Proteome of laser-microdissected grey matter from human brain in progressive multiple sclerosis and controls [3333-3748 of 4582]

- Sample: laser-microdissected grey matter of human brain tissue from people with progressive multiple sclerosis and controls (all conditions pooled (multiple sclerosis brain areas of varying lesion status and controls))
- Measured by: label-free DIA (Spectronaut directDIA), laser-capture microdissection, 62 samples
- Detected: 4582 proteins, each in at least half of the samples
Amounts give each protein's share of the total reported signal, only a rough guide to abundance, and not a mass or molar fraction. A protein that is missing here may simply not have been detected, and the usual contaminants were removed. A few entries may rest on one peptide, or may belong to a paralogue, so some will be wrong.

Rank	Gene name	Amount (ppm)	Found in
3333	TM7SF2	22	62/62
3334	TMLHE	22	62/62
3335	VAMP7	22	62/62
3336	PACS2	22	62/62
3337	UBLCP1	22	62/62
3338	COQ6	22	62/62
3339	HECW2	22	62/62
3340	C1QL3	22	62/62
3341	PRKCD	22	62/62
3342	TRIO	22	62/62
3343	TRAPPC2/TRAPPC2B	22	56/62
3344	FNBP1	22	62/62
3345	TSG101	22	62/62
3346	AGO1	22	62/62
3347	ENAH	22	62/62
3348	PTPRG	22	62/62
3349	AP3B1	22	62/62
3350	ERLIN1	22	61/62
3351	ADCY2	22	62/62
3352	SNAP23	22	61/62
3353	PSPH	22	61/62
3354	PLEKHO2	22	62/62
3355	GM2A	22	62/62
3356	SMAD2	22	62/62
3357	TOR1AIP2	22	62/62
3358	ABCE1	22	62/62
3359	ITSN2	22	62/62
3360	PLXNA2	22	62/62
3361	RAB2B	22	62/62
3362	TTPAL	22	62/62
3363	TESC	22	62/62
3364	TMEM132B	22	62/62
3365	HAX1	22	61/62
3366	FOCAD	21	62/62
3367	CCDC43	21	62/62
3368	SPATA20	21	62/62
3369	SHANK1	21	62/62
3370	GABRA4	21	60/62
3371	LAMB1	21	56/62
3372	NAA10	21	62/62
3373	SAP18	21	62/62
3374	SLC17A6	21	59/62
3375	SIAE	21	62/62
3376	VPS18	21	62/62
3377	LRRC8B	21	62/62
3378	UQCC1	21	62/62
3379	CCDC136	21	62/62
3380	BCR	21	62/62
3381	TIMM29	21	62/62
3382	IPO9	21	62/62
3383	IFT27	21	60/62
3384	RB1CC1	21	60/62
3385	GAS2L1	21	58/62
3386	RP2	21	62/62
3387	HMGCS1	21	60/62
3388	ARIH1	21	62/62
3389	SCN4B	21	59/62
3390	CBX1	21	58/62
3391	GBA2	21	62/62
3392	S100A16	21	62/62
3393	MAST3	21	62/62
3394	ACOX3	21	62/62
3395	C4BPA	21	59/62
3396	PGM3	21	62/62
3397	MICU3	21	62/62
3398	NAA50	21	62/62
3399	MYO1C	21	62/62
3400	SPTLC1	21	61/62
3401	CCDC88A	21	62/62
3402	TNPO3	21	62/62
3403	CNDP1	21	51/62
3404	SRR	21	62/62
3405	GOLGA3	21	62/62
3406	ACBD3	21	62/62
3407	LUC7L	21	62/62
3408	ABCD3	21	62/62
3409	CHMP1A	21	62/62
3410	UAP1	21	62/62
3411	EMC3	21	62/62
3412	NEU3	21	58/62
3413	CNOT1	21	62/62
3414	STT3A	21	62/62
3415	CLUH	21	62/62
3416	TAOK2	21	62/62
3417	TDRKH	21	62/62
3418	RER1	21	61/62
3419	CSK	21	62/62
3420	UNC119B	21	62/62
3421	GFER	21	62/62
3422	LRRFIP1	21	62/62
3423	MRPS27	21	62/62
3424	TMEM132A	21	62/62
3425	CPT2	21	62/62
3426	TM9SF2	21	62/62
3427	SUPV3L1	21	62/62
3428	ALDH1B1	21	62/62
3429	DDX42	21	62/62
3430	MARK4	21	62/62
3431	RIN1	21	62/62
3432	ATXN2L	21	62/62
3433	CTPS2	21	62/62
3434	HCN2	21	61/62
3435	PDK1	21	62/62
3436	TRIM46	21	62/62
3437	COMMD9	21	62/62
3438	SKIC3	21	62/62
3439	PLPPR4	21	62/62
3440	ANKRD63	21	45/62
3441	EFR3A	21	62/62
3442	SMARCA5	21	60/62
3443	SSBP3	21	58/62
3444	KCNA1	21	62/62
3445	LIPE	21	61/62
3446	MAGED2	21	62/62
3447	MVK	21	60/62
3448	OSBPL2	21	62/62
3449	CUL4A	21	62/62
3450	TWF1	21	62/62
3451	IQSEC3	21	62/62
3452	CBR4	21	62/62
3453	SRP72	21	62/62
3454	G3BP1	21	62/62
3455	GSDME	21	62/62
3456	PSD	21	62/62
3457	CACNB2	21	61/62
3458	CDC5L	21	62/62
3459	PPP1R12C	21	62/62
3460	CDH20	20	62/62
3461	PRPF8	20	62/62
3462	MYG1	20	62/62
3463	KCNC1	20	61/62
3464	FXR2	20	62/62
3465	CAMLG	20	62/62
3466	LTF	20	62/62
3467	CELF1	20	62/62
3468	MEGF9	20	62/62
3469	BGN	20	61/62
3470	SYNGR2	20	59/62
3471	RIMOC1	20	62/62
3472	CFH	20	62/62
3473	APPL2	20	62/62
3474	SCD5	20	61/62
3475	NELL2	20	62/62
3476	CD99	20	62/62
3477	HMGCL	20	62/62
3478	SH3KBP1	20	62/62
3479	STAT3	20	62/62
3480	GAA	20	62/62
3481	SST	20	62/62
3482	LRBA	20	60/62
3483	ERGIC1	20	62/62
3484	STX8	20	62/62
3485	ITGB8	20	62/62
3486	WNK1	20	62/62
3487	PBLD	20	62/62
3488	RPL37A	20	62/62
3489	IGKV4-1	20	58/62
3490	TRIM9	20	62/62
3491	DGKZ	20	62/62
3492	TM9SF3	20	62/62
3493	CDK5RAP3	20	62/62
3494	TICAM2/TMED7	20	62/62
3495	ARHGAP5	20	62/62
3496	FMN2	20	62/62
3497	HECTD3	20	62/62
3498	NUP98	20	59/62
3499	RAB31	20	62/62
3500	LUZP1	20	62/62
3501	MRPL49	20	62/62
3502	FRY	20	62/62
3503	WBP11	20	53/62
3504	STAMBP	20	62/62
3505	CAPS	20	59/62
3506	Mgu	20	62/62
3507	LYPLA2	20	62/62
3508	MRPL46	20	62/62
3509	NIPA1	20	60/62
3510	VAMP4	20	62/62
3511	GPSM1	20	62/62
3512	SF3A2	20	62/62
3513	SPTA1	20	60/62
3514	TTYH3	20	61/62
3515	PPP1R3F	20	62/62
3516	MOCS3	20	62/62
3517	SEMA7A	20	62/62
3518	DGKA	20	62/62
3519	PIGT	20	58/62
3520	MBNL2	20	62/62
3521	MYO6	20	62/62
3522	YES1	20	62/62
3523	PEX5	20	61/62
3524	SMARCC2	20	62/62
3525	GLG1	20	62/62
3526	CEP41	20	62/62
3527	PRKN	20	62/62
3528	PDCD4	20	59/62
3529	ADCY1	20	62/62
3530	EIF2B1	20	62/62
3531	SSRP1	20	62/62
3532	QPCTL	20	61/62
3533	LMTK3	20	62/62
3534	SEZ6L2	20	62/62
3535	OSBPL9	20	61/62
3536	DPY30	20	60/62
3537	ADAM11	20	61/62
3538	SPCS2	20	62/62
3539	DLGAP2	20	62/62
3540	ACIN1	20	62/62
3541	MOXD1	20	57/62
3542	SUMF2	20	62/62
3543	ALOX5AP	20	59/62
3544	TTLL12	19	62/62
3545	RRAGB/RRAGA	19	62/62
3546	ANO8	19	62/62
3547	COMTD1	19	62/62
3548	RGS7BP	19	55/62
3549	AKT3	19	62/62
3550	LONRF2	19	61/62
3551	MRPL1	19	58/62
3552	AKAP10	19	62/62
3553	NUMB	19	61/62
3554	USP8	19	62/62
3555	RHOT2	19	61/62
3556	TNIK	19	62/62
3557	TRAPPC6B	19	62/62
3558	LIMK1	19	62/62
3559	PAXX	19	62/62
3560	DAGLA	19	62/62
3561	ERLEC1	19	61/62
3562	AMDHD2	19	61/62
3563	PPOX	19	62/62
3564	TMEM263	19	62/62
3565	HARS2	19	62/62
3566	RCAN1	19	62/62
3567	SCYL2	19	62/62
3568	DCTN5	19	62/62
3569	EFHD1	19	51/62
3570	SYT3	19	62/62
3571	STX16	19	62/62
3572	MTMR9	19	62/62
3573	MRPS25	19	61/62
3574	ABL2	19	62/62
3575	TMX2	19	62/62
3576	GGT5	19	62/62
3577	TSC1	19	62/62
3578	MIA2	19	61/62
3579	ZDHHC5	19	61/62
3580	BCL2L1	19	62/62
3581	LPCAT1	19	62/62
3582	TMUB1	19	61/62
3583	GSKIP	19	55/62
3584	RGS12	19	62/62
3585	PDE1C	19	62/62
3586	EIF3M	19	62/62
3587	PNN	19	61/62
3588	COQ5	19	62/62
3589	NACAD	19	62/62
3590	ARHGEF9	19	62/62
3591	CBS	19	62/62
3592	MINDY1	19	62/62
3593	MRPL15	19	62/62
3594	VTI1A	19	62/62
3595	CCDC91	19	62/62
3596	HSD17B11	19	62/62
3597	TATDN3	19	48/62
3598	TGOLN2	19	62/62
3599	ISG15	19	55/62
3600	RALGAPA1	19	62/62
3601	SDHAF4	19	49/62
3602	CDK11B	19	62/62
3603	GGA1	19	62/62
3604	STMN3	18	62/62
3605	SERPINB2	18	42/62
3606	RPS6KA3	18	62/62
3607	GC	18	61/62
3608	ERMP1	18	62/62
3609	RPS6KA5	18	62/62
3610	FLII	18	62/62
3611	CAPN5	18	62/62
3612	POLR2E	18	62/62
3613	SEMA4D	18	62/62
3614	CHN1	18	62/62
3615	NT5C1A	18	60/62
3616	WASF2	18	62/62
3617	PYM1	18	61/62
3618	WDR54	18	61/62
3619	LYRM9	18	62/62
3620	NFIX	18	62/62
3621	ABCD2	18	54/62
3622	LUC7L3	18	62/62
3623	CPOX	18	62/62
3624	MON2	18	62/62
3625	SMAP	18	61/62
3626	CFB	18	62/62
3627	LZTS3	18	62/62
3628	VBP1	18	62/62
3629	RETREG2	18	62/62
3630	EFNB3	18	55/62
3631	MRPL19	18	62/62
3632	CHI3L1	18	58/62
3633	RMDN1	18	62/62
3634	EIF2B5	18	62/62
3635	PHKB	18	62/62
3636	UVRAG	18	62/62
3637	CHMP2B	18	59/62
3638	UMPS	18	60/62
3639	SNX18	18	62/62
3640	RALGAPB	18	62/62
3641	WDR17	18	62/62
3642	CLCC1	18	62/62
3643	GSTM4	18	31/62
3644	WDR82	18	62/62
3645	RUSF1	18	62/62
3646	PDZD8	18	59/62
3647	USP31	18	59/62
3648	GALC	18	60/62
3649	NOVA2	18	62/62
3650	EARS2	18	62/62
3651	SRP54	18	62/62
3652	MIA3	18	62/62
3653	TRIM36	18	62/62
3654	CNTN3	18	62/62
3655	PRKAA2	18	62/62
3656	TMEM106B	18	62/62
3657	PODXL	18	62/62
3658	OTUD6B	18	60/62
3659	ATP2C1	18	62/62
3660	ARSA	18	59/62
3661	AAMDC	18	57/62
3662	DNAJC7	18	62/62
3663	PTCD3	18	62/62
3664	FN3KRP	18	62/62
3665	TOP2B	18	62/62
3666	PPP6C	18	62/62
3667	DDI2	17	62/62
3668	MSRA	17	62/62
3669	SH2B1	17	62/62
3670	SCRN2	17	61/62
3671	SPATA2	17	62/62
3672	DGKQ	17	62/62
3673	DHCR24	17	59/62
3674	CDC42EP1	17	60/62
3675	GRIN2A	17	62/62
3676	TAX1BP1	17	62/62
3677	PRRC2A	17	59/62
3678	ELMO1	17	62/62
3679	BID	17	60/62
3680	RASA4B/RASA4	17	61/62
3681	ZNF428	17	60/62
3682	SMARCA2	17	62/62
3683	TMEM275	17	56/62
3684	PHKG1	17	61/62
3685	SNRPB2	17	62/62
3686	DHCR7	17	62/62
3687	COL18A1	17	62/62
3688	SDSL	17	61/62
3689	GABRA3	17	62/62
3690	CACNG8	17	62/62
3691	SLC25A40	17	62/62
3692	NKIRAS1	17	62/62
3693	PDP1	17	62/62
3694	GRSF1	17	62/62
3695	LAMTOR2	17	61/62
3696	TGFBRAP1	17	62/62
3697	WDR43	17	59/62
3698	TRPV2	17	62/62
3699	CACNA1A	17	62/62
3700	PNMA8B	17	62/62
3701	PYCR3	17	62/62
3702	ANO10	17	62/62
3703	CMC2	17	61/62
3704	TAPBP	17	60/62
3705	AMPD3	17	62/62
3706	MRPS34	17	59/62
3707	MRPS23	17	62/62
3708	OLFM3	17	62/62
3709	MRPL37	17	62/62
3710	HECW1	17	62/62
3711	MARCHF5	17	62/62
3712	EIF2B4	17	62/62
3713	CDH18	17	58/62
3714	MACROD2	17	62/62
3715	DERA	17	57/62
3716	NUDT9	17	56/62
3717	COL6A1	17	62/62
3718	NUP205	17	62/62
3719	FERMT3	17	45/62
3720	DAAM2	17	62/62
3721	LYN	17	61/62
3722	MRPS18B	17	62/62
3723	CYP46A1	17	62/62
3724	ISLR2	17	61/62
3725	SLPI	17	59/62
3726	USP15	17	62/62
3727	DHODH	17	62/62
3728	RFTN2	17	62/62
3729	EPHB2	17	62/62
3730	GTF2I	17	62/62
3731	LRRTM4	17	62/62
3732	GNAL	17	59/62
3733	GRM1	17	60/62
3734	LGI4	17	62/62
3735	ORMDL2/ORMDL1	17	61/62
3736	EDIL3	17	55/62
3737	FBXL18	17	62/62
3738	IRS2	17	62/62
3739	MYO1B	17	62/62
3740	VPS36	17	62/62
3741	MRPL23	16	58/62
3742	NYAP1	16	61/62
3743	TBCEL	16	62/62
3744	ICAM1	16	61/62
3745	CAV1	16	62/62
3746	CBL	16	57/62
3747	PTPN9	16	62/62
3748	PIR	16	62/62